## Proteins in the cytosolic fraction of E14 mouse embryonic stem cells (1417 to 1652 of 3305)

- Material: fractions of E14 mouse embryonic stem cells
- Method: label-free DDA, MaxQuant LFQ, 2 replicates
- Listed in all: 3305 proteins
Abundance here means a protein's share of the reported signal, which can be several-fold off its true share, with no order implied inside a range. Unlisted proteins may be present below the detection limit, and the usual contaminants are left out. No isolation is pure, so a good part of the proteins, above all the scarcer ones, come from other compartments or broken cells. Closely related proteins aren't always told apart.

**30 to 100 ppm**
- Aarsd1, Alanyl-tRNA editing protein Aarsd1
- Acad9, Complex I assembly factor ACAD9, mitochondrial
- Actr1a, Alpha-centractin
- Adi1, Acireductone dioxygenase
- Agfg1, Arf-GAP domain and FG repeat-containing protein 1
- Aldh16a1, Aldehyde dehydrogenase family 16 member A1
- Aldh4a1, Delta-1-pyrroline-5-carboxylate dehydrogenase, mitochondrial
- Amt, Aminomethyltransferase, mitochondrial
- Ankfy1, Rabankyrin-5
- Ap3b1, AP-3 complex subunit beta-1
- Ap3d1, AP-3 complex subunit delta-1
- Aqr, RNA helicase aquarius
- Arf6, ADP-ribosylation factor 6
- Arhgef2, Rho guanine nucleotide exchange factor 2
- Arid1a, AT-rich interactive domain-containing protein 1A
- Arl6ip1, ADP-ribosylation factor-like protein 6-interacting protein 1
- Asl, Argininosuccinate lyase
- Atp1b1, Sodium/potassium-transporting ATPase subunit beta-1
- Atp5me, ATP synthase F(0) complex subunit e, mitochondrial
- Atp5mf, ATP synthase F(0) complex subunit f, mitochondrial
- Atxn2, Ataxin-2
- Bcam, Basal cell adhesion molecule
- Bud31, Protein BUD31 homolog
- Cbr3, Carbonyl reductase [NADPH] 3
- Ccdc124, Coiled-coil domain-containing protein 124
- Cd81, CD81 antigen
- Cd9, CD9 antigen
- Cdc16, Cell division cycle protein 16 homolog
- Cdk7, Cyclin-dependent kinase 7
- Cdk9, Cyclin-dependent kinase 9
- Cebpz, CCAAT/enhancer-binding protein zeta
- Ciao2b, Cytosolic iron-sulfur assembly component 2B
- Cip2a, Protein CIP2A
- Cisd1, CDGSH iron-sulfur domain-containing protein 1
- Clasp1, CLIP-associating protein 1
- Cnot9, CCR4-NOT transcription complex subunit 9
- Colgalt1, Procollagen galactosyltransferase 1
- Copg2, Coatomer subunit gamma-2
- Coro1b, Coronin-1B
- Cox6b1, Cytochrome c oxidase subunit 6B1
- Cox6c, Cytochrome c oxidase subunit 6C
- Cpne3, Copine-3
- Crmp1, Dihydropyrimidinase-related protein 1
- Cryz, Quinone oxidoreductase
- Csnk1a1, Casein kinase I isoform alpha
- Cstf1, Cleavage stimulation factor subunit 1
- Ctc1, CST complex subunit CTC1
- Ctnna2, Catenin alpha-2
- Ctsl, Procathepsin L
- Cyc1, Cytochrome c1, heme protein, mitochondrial
- Cyp51a1, Lanosterol 14-alpha demethylase
- Dap3, Small ribosomal subunit protein mS29
- Ddx24, ATP-dependent RNA helicase DDX24
- Ddx47, Probable ATP-dependent RNA helicase DDX47
- Denr, Density-regulated protein
- Dhfr, Dihydrofolate reductase
- Dhrs1, Dehydrogenase/reductase SDR family member 1
- Dimt1, Dimethyladenosine transferase
- Dnaaf10, Dynein axonemal assembly factor 10
- Dnajb1, DnaJ homolog subfamily B member 1
- Dnajb6, DnaJ homolog subfamily B member 6
- Dnmt1, DNA (cytosine-5)-methyltransferase 1
- Dynlt1, Dynein light chain Tctex-type 1
- Eci1, Enoyl-CoA delta isomerase 1, mitochondrial
- Ecpas, Proteasome adapter and scaffold protein ECM29
- Edc3, Enhancer of mRNA-decapping protein 3
- Efl1, Elongation factor-like GTPase 1
- Ehd4, EH domain-containing protein 4
- Eif2s3y, Eukaryotic translation initiation factor 2 subunit 3, Y-linked
- Eif4ebp1, Eukaryotic translation initiation factor 4E-binding protein 1
- Eno3, Beta-enolase
- Eral1, GTPase Era, mitochondrial
- Ero1a, ERO1-like protein alpha
- Esf1, ESF1 homolog
- Exosc3, Exosome complex component RRP40
- Exosc6, Exosome complex component MTR3
- Exosc8, Exosome complex component RRP43
- Exosc9, Exosome complex component RRP45
- Fam50a, Protein FAM50A
- Fam98a, Protein FAM98A
- Fanci, Fanconi anemia group I protein homolog
- Fbxo22, F-box only protein 22
- Fhl1, Four and a half LIM domains protein 1
- Fkbp9, Peptidyl-prolyl cis-trans isomerase FKBP9
- Fmr1, Fragile X messenger ribonucleoprotein 1
- Frg1, Protein FRG1
- Gaa, Lysosomal alpha-glucosidase
- Gbp2, Guanylate-binding protein 2
- Gfus, GDP-L-fucose synthase
- Gmfb, Glia maturation factor beta
- Gorasp2, Golgi reassembly-stacking protein 2
- Gpn1, GPN-loop GTPase 1
- Gtse1, G2 and S phase-expressed protein 1
- Guk1, Guanylate kinase
- H1-3, Histone H1.3
- H2az2/H2az1, Histone H2A.V
- Hdac6, Protein deacetylase HDAC6
- Hells, Lymphocyte-specific helicase
- Hnrnph2, Heterogeneous nuclear ribonucleoprotein H2
- Hsd17b12, Very-long-chain 3-oxoacyl-CoA reductase
- Iars2, Isoleucine--tRNA ligase, mitochondrial
- Igbp1, Immunoglobulin-binding protein 1
- Igf2bp3, Insulin-like growth factor 2 mRNA-binding protein 3
- Igf2r, Cation-independent mannose-6-phosphate receptor
- Impa2, Inositol monophosphatase 2
- Itga6, Integrin alpha-6
- Iws1, Protein IWS1 homolog
- Khdrbs1, KH domain-containing, RNA-binding, signal transduction-associated protein 1
- Kif2a, Kinesin-like protein KIF2A
- Kpna1, Importin subunit alpha-5
- Llgl2, LLGL scribble cell polarity complex component 2
- Lrp2, Low-density lipoprotein receptor-related protein 2
- Lsg1, Large subunit GTPase 1 homolog
- Lsm4, U6 snRNA-associated Sm-like protein LSm4
- Lsm8, U6 snRNA-associated Sm-like protein LSm8
- Lss, Lanosterol synthase
- Luc7l2, Putative RNA-binding protein Luc7-like 2
- Luc7l3, Luc7-like protein 3
- M6pr, Cation-dependent mannose-6-phosphate receptor
- Mbd3, Methyl-CpG-binding domain protein 3
- Mcts1, Malignant T-cell-amplified sequence 1
- Med25, Mediator of RNA polymerase II transcription subunit 25
- Metap2, Methionine aminopeptidase 2
- Mki67, Proliferation marker protein Ki-67
- Mnat1, CDK-activating kinase assembly factor MAT1
- Mpdu1, Mannose-P-dolichol utilization defect 1 protein
- Mtco2, Cytochrome c oxidase subunit 2
- Mtdh, Protein LYRIC
- Nckap1, Nck-associated protein 1
- Nhp2, H/ACA ribonucleoprotein complex subunit 2
- Niban2, Protein Niban 2
- Nip7, 60S ribosome subunit biogenesis protein NIP7 homolog
- Nisch, Nischarin
- Nln, Neurolysin, mitochondrial
- Nop53, Ribosome biogenesis protein NOP53
- Nosip, Nitric oxide synthase-interacting protein
- Npl, N-acetylneuraminate lyase
- Nup54, Nuclear pore complex protein Nup54
- Oga, Protein O-GlcNAcase
- Otud4, OTU domain-containing protein 4
- Oxct1, Succinyl-CoA:3-ketoacid coenzyme A transferase 1, mitochondrial
- Pald1, Paladin
- Pdcd10, Programmed cell death protein 10
- Pdcd4, Programmed cell death protein 4
- Pdcd6, Programmed cell death protein 6
- Pdlim7, PDZ and LIM domain protein 7
- Pdxdc1, Pyridoxal-dependent decarboxylase domain-containing protein 1
- Pepd, Xaa-Pro dipeptidase
- Pgm3, Phosphoacetylglucosamine mutase
- Phf5a, PHD finger-like domain-containing protein 5A
- Pitpna, Phosphatidylinositol transfer protein alpha isoform
- Plcb3, 1-phosphatidylinositol 4,5-bisphosphate phosphodiesterase beta-3
- Plekhf2, Pleckstrin homology domain-containing family F member 2
- Pno1, RNA-binding protein PNO1
- Pold2, DNA polymerase delta subunit 2
- Poldip2, Polymerase delta-interacting protein 2
- Polr1e, DNA-directed RNA polymerase I subunit RPA49
- Por, NADPH--cytochrome P450 reductase
- Ppm1b, Protein phosphatase 1B
- Ppme1, Protein phosphatase methylesterase 1
- Ppp1r14b, Protein phosphatase 1 regulatory subunit 14B
- Ppp2r5c, Serine/threonine-protein phosphatase 2A 56 kDa regulatory subunit gamma isoform
- Prim1, DNA primase small subunit
- Prps2, Ribose-phosphate pyrophosphokinase 2
- Ptpn2, Tyrosine-protein phosphatase non-receptor type 2
- Ptrh2, Peptidyl-tRNA hydrolase 2, mitochondrial
- Pwp1, Periodic tryptophan protein 1 homolog
- Qki, KH domain-containing RNA-binding protein QKI
- Qrich1, Transcriptional regulator QRICH1
- Raver1, Ribonucleoprotein PTB-binding 1
- Rbm26, RNA-binding protein 26
- Rbm28, RNA-binding protein 28
- Rbpj, Recombining binding protein suppressor of hairless
- Rbpms2, RNA-binding protein with multiple splicing 2
- Rfc1, Replication factor C subunit 1
- Rnaseh2a, Ribonuclease H2 subunit A
- Rprd1b, Regulation of nuclear pre-mRNA domain-containing protein 1B
- Rrp1, Ribosomal RNA processing protein 1 homolog A
- Rtn3, Reticulon-3
- S100a11, Protein S100-A11
- Sap18, Histone deacetylase complex subunit SAP18
- Sar1a, Small COPII coat GTPase SAR1A
- Scfd1, Sec1 family domain-containing protein 1
- Sdhb, Succinate dehydrogenase [ubiquinone] iron-sulfur subunit, mitochondrial
- Sec22b, Vesicle-trafficking protein SEC22b
- Sec23a, Protein transport protein Sec23A
- Sec23ip, SEC23-interacting protein
- Septin1, Septin-1
- Sf3b4, Splicing factor 3B subunit 4
- Sf3b6, Splicing factor 3B subunit 6
- Sh3bgrl3, SH3 domain-binding glutamic acid-rich-like protein 3
- Sh3gl1, Endophilin-A2
- Sirt1, NAD-dependent protein deacetylase sirtuin-1
- Slc16a1, Monocarboxylate transporter 1
- Slc7a5, Large neutral amino acids transporter small subunit 1
- Smap, Small acidic protein
- Smarca4, SWI/SNF-related matrix-associated actin-dependent regulator of chromatin subfamily A member 4
- Snx27, Sorting nexin-27
- Srprb, Signal recognition particle receptor subunit beta
- Srrm1, Serine/arginine repetitive matrix protein 1
- Ssu72, RNA polymerase II subunit A C-terminal domain phosphatase SSU72
- Strbp, Spermatid perinuclear RNA-binding protein
- Strn3, Striatin-3
- Thoc1, THO complex subunit 1
- Thoc2, THO complex subunit 2
- Thoc5, THO complex subunit 5 homolog
- Thoc6, THO complex subunit 6 homolog
- Tial1, Nucleolysin TIAR
- Timm44, Mitochondrial import inner membrane translocase subunit TIM44
- Timm50, Mitochondrial import inner membrane translocase subunit TIM50
- Tle4/Tle1, Transducin-like enhancer protein 4
- Tmed10, Transmembrane emp24 domain-containing protein 10
- Tmed9, Transmembrane emp24 domain-containing protein 9
- Tmod3, Tropomodulin-3
- Top3b, DNA topoisomerase 3-beta-1
- Tra2a, Transformer-2 protein homolog alpha
- Trim33, E3 ubiquitin-protein ligase TRIM33
- Trip10, Cdc42-interacting protein 4
- Trip13, Pachytene checkpoint protein 2 homolog
- Trmt1l, tRNA (guanine(27)-N(2))-dimethyltransferase
- Ube2c, Ubiquitin-conjugating enzyme E2 C
- Ufd1, Ubiquitin recognition factor in ER-associated degradation protein 1
- Uqcrfs1, Cytochrome b-c1 complex subunit Rieske, mitochondrial
- Uri1, Unconventional prefoldin RPB5 interactor
- Urod, Uroporphyrinogen decarboxylase
- Utp18, U3 small nucleolar RNA-associated protein 18 homolog
- Vapb, Vesicle-associated membrane protein-associated protein B
- Vdac3, Non-selective voltage-gated ion channel VDAC3
- Vps36, Vacuolar protein-sorting-associated protein 36
- Wapl, Wings apart-like protein homolog
- Ythdf2, YTH domain-containing family protein 2
- Zc3h11a, Zinc finger CCCH domain-containing protein 11A
- Zc3h18, Zinc finger CCCH domain-containing protein 18
- Znrd2, Protein ZNRD2
- Zranb2, Zinc finger Ran-binding domain-containing protein 2
- Zw10, Centromere/kinetochore protein zw10 homolog